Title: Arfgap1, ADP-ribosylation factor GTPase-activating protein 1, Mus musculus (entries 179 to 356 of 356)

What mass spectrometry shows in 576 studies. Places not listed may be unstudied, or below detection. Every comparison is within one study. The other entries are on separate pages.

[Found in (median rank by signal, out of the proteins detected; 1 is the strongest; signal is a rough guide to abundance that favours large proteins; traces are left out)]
• aorta [rank 2400 of 4600 (2 studies, 2000 to 2900)]
• glomerulus [rank 2900 of 6300 (3 studies, 2500 to 4900)]
• jejunum [rank 3200 of 7600 (2 studies, 3000 to 3300)]
• skeletal muscle [rank 2300 of 4200 (6 studies, 1100 to 2700)]
• intestinal epithelial cells [rank 3100 of 7300 (1 study)]
• cardiac outflow tract [rank 2900 of 6200 (1 study)]
• round spermatids [rank 2900 of 6100 (2 studies, 2800 to 3000)]
• J774A.1 cells [rank 2900 of 5900 (1 study)]
• pluripotent stem cells [rank 3100 of 7000 (1 study)]
• MEF cells [rank 2700 of 5100 (1 study)]
• activated B cells [rank 3300 of 7800 (2 studies, 2900 to 3700)]
• spleen B cells [rank 2900 of 5900 (2 studies, 2400 to 3400)]
• AML cells [rank 2800 of 5600 (1 study)]
• Pfa1 cells [rank 2400 of 4100 (1 study)]
• bone marrow pro/pre-B cells [rank 2400 of 4200 (1 study)]
• paw skin [rank 3200 of 6900 (2 studies, 2800 to 3500)]
• pancreatic cancer cells [rank 3200 of 7100 (1 study)]
• lymph node T cells [rank 3200 of 7000 (1 study)]
• proximal colon [rank 3000 of 5900 (1 study)]
• lung [rank 3100 of 6300 (14 studies, middle half 2800 to 3800)]
• neuroblastoma tumor [rank 3500 of 8200 (2 studies, 3300 to 3700)]
• bone marrow-derived dendritic cells [rank 2200 of 3200 (1 study)]
• muscle stem cells [rank 3000 of 5900 (2 studies, 2700 to 3300)]
• splenic red pulp macrophages [rank 3100 of 6400 (1 study)]
• macrophages [rank 2900 of 5500 (2 studies, 2200 to 3500)]
• spinal cord macrophages [rank 3600 of 8400 (1 study)]
• liver-recruited macrophages [rank 2700 of 4600 (1 study)]
• stomach [rank 3500 of 7700 (3 studies, 3000 to 3900)]
• right ventricle [rank 2800 of 5000 (2 studies, 2400 to 3200)]
• immortalized macrophages [rank 2800 of 4900 (1 study)]
• embryonic stem cells [rank 2800 of 5000 (23 studies, middle half 2100 to 3100)]
• subcutaneous adipose tissue [rank 3800 of 8700 (1 study)]
• quadriceps muscle [rank 2800 of 4700 (2 studies, 2100 to 3500)]
• lung tumor [rank 2900 of 5000 (2 studies, 2700 to 3000)]
• reprogrammed hepatocytes [rank 2500 of 3800 (1 study)]
• bone marrow monocytes [rank 2600 of 4100 (1 study)]
• sperm [rank 2800 of 4600 (2 studies, 2700 to 2900)]
• CLU177 cells [rank 2700 of 4100 (1 study)]
• primary hepatocytes [rank 2900 of 4900 (2 studies, 2400 to 3400)]
• hepatocytes [rank 3400 of 6600 (3 studies, 1900 to 3500)]
• activated CD4+ T cells [rank 2900 of 4800 (1 study)]
• marginal zone B cells [rank 3000 of 4900 (1 study)]
• splenic marginal zone B cells [rank 3000 of 4900 (1 study)]
• AML12 cells [rank 2700 of 4100 (3 studies, 1900 to 2700)]
• preCFU-E bone marrow progenitors [rank 2800 of 4400 (1 study)]
• distal colon [rank 3300 of 6000 (1 study)]
• thymus [rank 3800 of 7800 (3 studies, 1600 to 3800)]
• cecum [rank 2800 of 4200 (1 study)]
• adipose tissue [rank 3500 of 6500 (1 study)]
• soleus muscle [rank 3000 of 4900 (4 studies, 2200 to 3600)]
• preMegE bone marrow progenitors [rank 2800 of 4200 (1 study)]
• testis [rank 3500 of 6600 (6 studies, 2200 to 5100)]
• activated splenocytes [rank 3100 of 5000 (1 study)]
• small intestine epithelium [rank 3000 of 4900 (1 study)]
• forebrain excitatory neurons [rank 3000 of 4700 (1 study)]
• subcutaneous white adipose tissue [rank 3500 of 6100 (3 studies, 2900 to 3500)]
• brown adipose tissue [rank 3600 of 6000 (4 studies, 1200 to 3900)]
• calvaria [rank 3100 of 4600 (1 study)]
• ileum [rank 3600 of 6100 (1 study)]
• gastruloids [rank 3600 of 5500 (1 study)]
• dorsal root ganglion [rank 4500 of 7900 (3 studies, 3300 to 4700)]
• kidney glomerulus [rank 4700 of 8800 (1 study)]
• hematopoietic progenitor cells [rank 4200 of 6600 (1 study)]
• glomeruli [rank 5400 of 9700 (1 study)]

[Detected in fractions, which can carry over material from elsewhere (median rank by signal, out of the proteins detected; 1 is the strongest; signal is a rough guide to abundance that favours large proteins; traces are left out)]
• Engelbreth-Holm-Swarm sarcoma, extracellular matrix [rank 150 of 1600 (1 study)]
• prefrontal cortex, synaptic membranes [rank 390 of 3100 (1 study)]
• striatum, synaptosomes [rank 830 of 7800 (1 study)]
• hippocampus, synaptic membranes [rank 520 of 2900 (1 study)]
• brain, synaptoneurosomes [rank 640 of 4300 (1 study)]
• cerebral cortex, synaptosomes [rank 820 of 6400 (2 studies, 640 to 1000)]
• hippocampus, synaptosomes [rank 750 of 4900 (4 studies, 550 to 1000)]
• hippocampus, FACS-sorted mossy fiber synaptosomes [rank 530 of 2400 (1 study)]
• synaptosomes [rank 580 of 2300 (2 studies, 480 to 680)]
• cerebellum, synaptic membranes [rank 700 of 3000 (1 study)]
• striatum, synaptic membranes [rank 710 of 3000 (1 study)]
• inferior colliculus, synaptosome-enriched P2 fraction [rank 920 of 4700 (1 study)]
• hippocampus, cytosol [rank 1200 of 7800 (1 study)]
• striatum synaptosomes, synaptosomes [rank 720 of 2500 (1 study)]
• cerebral cortex, cytosol [rank 1400 of 8200 (1 study)]
• brain, mitochondria [rank 880 of 3100 (1 study)]
• hippocampus, P2 membrane fraction [rank 860 of 2900 (1 study)]
• cortical neuron neurites, neurites [rank 1100 of 4500 (1 study)]
• brain, membranes [rank 1000 of 3900 (3 studies, 980 to 1100)]
• heart left ventricle, soluble fraction [rank 1200 of 5500 (1 study)]
• embryonic fibroblasts, membranes [rank 1100 of 3700 (1 study)]
• cerebral cortex, synaptoneurosomes [rank 1700 of 8600 (1 study)]
• primary myoblasts, cytoplasm [rank 1100 of 3800 (1 study)]
• C2C12 cells, cytoplasm [rank 1900 of 6900 (1 study)]
• kidney, nuclear extract [rank 2100 of 7200 (1 study)]

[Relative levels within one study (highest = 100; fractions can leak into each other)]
• brain 100, liver 44, kidney 21
• blastocyst 100, late 1-cell embryo 43, morula 43, 8-cell embryo 42, down to late 2-cell embryo 36
• BV-2 cells 100, cultured microglia 72, microglia 40
• brain 100, liver 35, kidney 32
• brain 100, kidney 29, liver 27, heart 26, down to lung 11
• dorsal spinal cord 100, paw skin 28, dorsal root ganglion 15, sciatic nerve 14
• fractions of neural stem cells: whole 100, cytosol 51, nucleus 35

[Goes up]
• mTOR inhibitor (5 days) vs normal E4.5 [single pre-implantation mouse embryos]: 1.6-fold (n=4)
• 4 weeks vs 1 week of age [brain of C57BL/6J mice]: 2.6-fold (n=9)
• AGN192403 vs vehicle [anti-CD3-activated CD8 T cells from spleens of OT-I/Cas9 mice, expanded in culture]: 1.5-fold (n=3)
• Tmed10 knockout vs non-targeting control sgRNA [anti-CD3-activated CD8 T cells from spleens of OT-I/Cas9 mice, expanded in culture]: 1.6-fold (n=6)
• ZNG1 mutant vs wild type, both with Beng50 [cultured mouse cells with mutant ZNG1 vs cultured mouse cells with wild-type ZNG1]: 1.5-fold (n=4)
• 4 weeks high-fat diet then 4 weeks chow vs 8 weeks regular chow [epididymal visceral white adipose tissue of mice]: 2.2-fold (n=5)
• 96 h vs 0 h [mouse embryonic stem cell-derived gastruloids]: 1.5-fold (n=3)
• SOD1-G93A vs wild type [hypothalamus of 70-day-old mice]: 3.1-fold (n=4)
• postnatal day 30 vs postnatal day 1, wild type [whole lenses of postnatal day 30 C57BL/6J mice vs whole lenses of postnatal day 1 C57BL/6J mice]: 1.4-fold (n=3)
• SEKI melanoma xenograft cachexia vs tumour-free controls, females [liver of BALB/c nude mice]: 2.3-fold (n=2)
• SEKI melanoma xenograft cachexia vs tumour-free controls, males [liver of BALB/c nude mice]: 1.7-fold (n=2)
• hepatocyte Tsc1 knockout with RagA GTP vs wild type [livers of adult female mice after 24 h fasting]: 1.4-fold (n=4)
• high-fat diet vs regular chow diet, 6 months [liver of Ldlr-deficient mice]: 1.6-fold (n=6)
• hepatocyte-specific Atg7 knockout vs control [cytoplasmic fraction of livers from 3-month-old C57BL/6 mice]: 1.8-fold
• 32 °C vs 37 °C, both in 350 mOsm/l medium [quiescent primary lung fibroblasts from mice, grown to confluence in culture]: 1.3-fold (n=2)
• Neisseria OMVs (50 µg/mL, 24 h) vs PBS [mouse macrophages in culture]: 1.5-fold (n=3)
• IL-4 vs untreated [cultured primary mouse mast cells]: 1.9-fold (n=4)
• IgE and IL-4 vs untreated [cultured primary mouse mast cells]: 1.7-fold (n=4)
• IgE and IL-33 vs untreated [cultured primary mouse mast cells]: 1.5-fold (n=4)
• IL-4 and IL-33 vs untreated [cultured primary mouse mast cells]: 1.9-fold (n=4)
• IgE, IL-4 and IL-33 vs untreated [cultured primary mouse mast cells]: 1.8-fold (n=4)
• lean-mouse adipocyte EVs (ultracentrifugation) vs vehicle [SILAC heavy-labelled mouse MIN6 insulinoma cells]: 1.8-fold (n=4)
• obese-mouse adipocyte EVs (ultracentrifugation) vs vehicle [SILAC heavy-labelled mouse MIN6 insulinoma cells]: 1.8-fold (n=4)
• IFN-γ activation vs resting [phagosomes isolated from RAW264.7 mouse macrophages]: quantified only in IFN-γ (n=3)
• Maea conditional knockout (Vav1-Cre) vs wild type [sorted blood reticulocytes of mice]: 1.3-fold (n=2)
• Mov10l1 conditional knockout vs littermate control [testes of adult mice]: 1.8-fold (n=5)

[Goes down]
• activated vs naive [primary B cells from mouse lymph nodes]: 1.6-fold (n=3)
• anti-CD40 + IL-4 (40 h) vs naive [B cells purified from lymph nodes of adult C57BL/6 mice]: 1.9-fold (n=3)
• quizartinib (24 h) vs untreated [mouse Ba/F3 cells expressing FLT3-ITD with the insertion in the juxtamembrane domain]: 1.6-fold (n=4)
• methyl beta-cyclodextrin (6 h) vs vehicle [membrane fraction of bone marrow cells from INR leukemic mice cultured ex vivo]: 2-fold (n=3)
• Compound 27 Elovl1 inhibitor (7 days) vs vehicle [membrane fraction of bone marrow cells from INR leukemic mice co-cultured with bone marrow endothelial cells]: 1.7-fold (n=3)
• epithelial Dhps deletion vs floxed control, both infected with Citrobacter rodentium [isolated colonic epithelial cells of mice]: 3.8-fold (n=3)
• CYLD-deficient vs wild-type, day 3 of reprogramming [mouse embryonic fibroblasts and early iPSC colonies during reprogramming with Yamanaka factors]: 1.7-fold (n=3)
• CYLD-deficient vs wild-type, day 4 of reprogramming [mouse embryonic fibroblasts and early iPSC colonies during reprogramming with Yamanaka factors]: 2.8-fold (n=3)
• day 3 vs day 0 of reprogramming, CYLD-deficient [mouse embryonic fibroblasts and early iPSC colonies during reprogramming with Yamanaka factors]: 1.7-fold (n=3)
• epiblast-like stem cells (72 h) vs 2iL ground state [mouse E14Tg2a embryonic stem cells]: 1.7-fold (n=3)
• osmotic stress (sucrose 450 mosm/L, 24 h) vs control medium, both mock transfected [mouse embryonic fibroblast (MEF) cells]: 1.5-fold (n=5)
• osmotic stress (sucrose 450 mosm/L, 24 h) vs control medium, both Bpgm knockdown [mouse embryonic fibroblast (MEF) cells]: 1.6-fold (n=5)
• valinomycin vs vehicle [mouse NIH-3T3 fibroblasts]: 2.5-fold (n=3)
• postnatal day 15 vs day 10 [oocytes isolated from mouse ovaries]: 4.8-fold (n=6)
• 24 h 2D culture of primary hepatocytes vs whole liver [primary hepatocytes isolated from liver of adult male C57BL/6NTac mice and 2D-cultured vs liver of adult male C57BL/6NTac mice]: 1.8-fold (n=8)
• zygotene vs leptotene spermatocytes [sorted male germ cells from mouse testis]: 1.5-fold (n=3)
• glutamatergic neuron-specific Fbxo7 knockout vs wild type [synaptic membrane fraction from striatum of mice]: 3-fold (n=3)

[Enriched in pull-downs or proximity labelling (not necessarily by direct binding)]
• TGOLN BioID pull-down vs luciferase BioID control [BioID streptavidin pull-downs from cultured mouse cortical neurons]: 2.1-fold (n=3)
• GRIA2 BioID pull-down vs luciferase BioID control [BioID streptavidin pull-downs from cultured mouse cortical neurons]: 2-fold (n=3)
• gamma1-COP-ultraID pull-down vs Ago2-ultraID pull-down, mock-treated [streptavidin pull-downs from mouse P19 cells expressing gamma1-COP-ultraID vs streptavidin pull-downs from mouse P19 cells expressing ultraID-Ago2]: quantified only in gamma1-COP mock (n=3)
• gamma2-COP-ultraID pull-down vs Ago2-ultraID pull-down, mock-treated [streptavidin pull-downs from mouse P19 cells expressing gamma2-COP-ultraID vs streptavidin pull-downs from mouse P19 cells expressing ultraID-Ago2]: quantified only in gamma2-COP mock (n=3)
• APEX2 labeling vs APEX2-negative control [streptavidin pull-downs from striatum of adult mice with APEX2 expressed in dopaminergic neurons]: 8.8-fold (n=4)

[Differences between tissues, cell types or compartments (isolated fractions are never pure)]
• isolated brain endothelial cells vs full brain tissue [Mus musculus]: 8.3-fold lower (n=4)
• distal vs proximal colon epithelium [Mus musculus]: 1.9-fold lower (n=4)
• dorsal spinal cord vs dorsal root ganglia [Mus musculus]: 6.5-fold higher (n=6)
• kidney vs brain [Mus musculus]: 4.8-fold lower (n=2)
• kidney vs brain [Mus musculus]: 3.2-fold lower (n=2)
• left atrium vs left ventricle [heart tissue of mice]: 2.5-fold higher (n=3)
• liver vs brain [Mus musculus]: 2.3-fold lower (n=2)
• liver vs brain [Mus musculus]: 2.9-fold lower (n=2)
• nucleus vs whole cell input [mouse neural stem cells]: 2.9-fold lower (n=4)
• right atrium vs right ventricle [heart tissue of mice]: 1.7-fold higher (n=3)

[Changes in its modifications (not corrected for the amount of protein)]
• S155 phosphorylation (Q9EPJ9): BCNU and auranofin (2 h) vs untreated, both stimulated with insulin [3T3-L1 adipocytes differentiated in culture from fibroblasts]: 3.1-fold higher (n=4)
• S155 phosphorylation (Q9EPJ9): pilocarpine-induced status epilepticus vs mock treatment, both 24 h after, diazepam given to both [hippocampus of adult male C57BL/6N mice]: 1.4-fold higher (n=4)
• S159 phosphorylation (Q9EPJ9): high KCl (56 mM, 5 min) vs low KCl (5.6 mM, 5 min) [cultured hippocampal neurons from mouse embryos (DIV21)]: 1.6-fold higher (n=4)
• S246 phosphorylation (Q9EPJ9): JAK2 V617F vs wild-type JAK2, both untreated [mouse Ba/F3 pro-B cells expressing JAK2]: 1.6-fold lower (n=4)
• S246 phosphorylation (Q9EPJ9): EPO vs untreated, wild-type JAK2 [mouse Ba/F3 pro-B cells expressing JAK2]: 1.9-fold higher (n=4)
• S246 phosphorylation (Q9EPJ9): ruxolitinib and EPO vs EPO alone, wild-type JAK2 [mouse Ba/F3 pro-B cells expressing JAK2]: 3.9-fold lower (n=4)
• S342 phosphorylation (Q9EPJ9): high KCl (56 mM, 5 min) vs low KCl (5.6 mM, 5 min) [cultured hippocampal neurons from mouse embryos (DIV21)]: 1.8-fold lower (n=4)
• S342+S347 phosphorylation (Q9EPJ9): TrkC D240A;D242A knock-in vs wild type [cortex of 4-6 week-old mice]: 1.9-fold lower (n=4)
• S344 phosphorylation (Q9EPJ9): high KCl (56 mM, 5 min) vs low KCl (5.6 mM, 5 min) [cultured hippocampal neurons from mouse embryos (DIV21)]: 2.2-fold lower (n=4)
• S347 phosphorylation (Q9EPJ9): P301S (PS19) tauopathy model vs wild type [brain (anterior left hemisphere) of mice]: 1.7-fold lower (n=4)
• S347 phosphorylation (Q9EPJ9): human ULK1 re-expression vs vector control, both starved in HBSS [ULK1/ULK2 double knockout mouse embryonic fibroblasts]: 8.4-fold higher (n=5)
• S360 phosphorylation (Q9EPJ9): BCNU and auranofin (2 h) vs untreated, both stimulated with insulin [3T3-L1 adipocytes differentiated in culture from fibroblasts]: 1.8-fold higher (n=4)
• S360 phosphorylation (Q9EPJ9): 32 °C vs 37 °C, both in 350 mOsm/l medium [quiescent primary lung fibroblasts from mice, grown to confluence in culture]: 1.5-fold higher (n=2)
• S368 phosphorylation (Q9EPJ9): human ULK1 re-expression vs vector control, both starved in HBSS [ULK1/ULK2 double knockout mouse embryonic fibroblasts]: 11-fold higher (n=5)
• S368 phosphorylation (Q9EPJ9): 4OHT induction of cRAF-ErT2 (2 h) vs non-induced, both with DMSO [Erk1-knockout, Erk2-null mouse embryonic stem cells expressing analogue-sensitive Erk2 Q103A and inducible cRAF-ErT2]: 2-fold lower (n=3)
• S368 phosphorylation (Q9EPJ9): 1-NM-PP1 vs DMSO pretreatment, both with 4OHT induction [Erk1-knockout, Erk2-null mouse embryonic stem cells expressing analogue-sensitive Erk2 Q103A and inducible cRAF-ErT2]: 1.7-fold higher (n=3)
• S379 phosphorylation (Q9EPJ9): human ULK1 re-expression vs vector control, both starved in HBSS [ULK1/ULK2 double knockout mouse embryonic fibroblasts]: 5.7-fold higher (n=5)
• S379 phosphorylation (Q9EPJ9): 32 °C vs 37 °C, both in 350 mOsm/l medium [quiescent primary lung fibroblasts from mice, grown to confluence in culture]: 2.4-fold higher (n=2)
• S384 phosphorylation (Q9EPJ9): human ULK1 re-expression vs vector control, both starved in HBSS [ULK1/ULK2 double knockout mouse embryonic fibroblasts]: 15-fold higher (n=5)
• S384 phosphorylation (Q9EPJ9): high KCl (56 mM, 5 min) vs low KCl (5.6 mM, 5 min) [cultured hippocampal neurons from mouse embryos (DIV21)]: 1.5-fold higher (n=4)
• S384 phosphorylation (Q9EPJ9): 32 °C vs 37 °C, both in 350 mOsm/l medium [quiescent primary lung fibroblasts from mice, grown to confluence in culture]: 3-fold higher (n=2)
• T135 phosphorylation (Q9EPJ9): 4OHT induction of cRAF-ErT2 (2 h) vs non-induced, both with DMSO [Erk1-knockout, Erk2-null mouse embryonic stem cells expressing analogue-sensitive Erk2 Q103A and inducible cRAF-ErT2]: 1.8-fold higher (n=3)
• T135 phosphorylation (Q9EPJ9): 32 °C vs 37 °C, both in 350 mOsm/l medium [quiescent primary lung fibroblasts from mice, grown to confluence in culture]: 1.4-fold higher (n=2)
• T292 phosphorylation (Q9EPJ9): high KCl (56 mM, 5 min) vs low KCl (5.6 mM, 5 min) [cultured hippocampal neurons from mouse embryos (DIV21)]: 1.6-fold lower (n=4)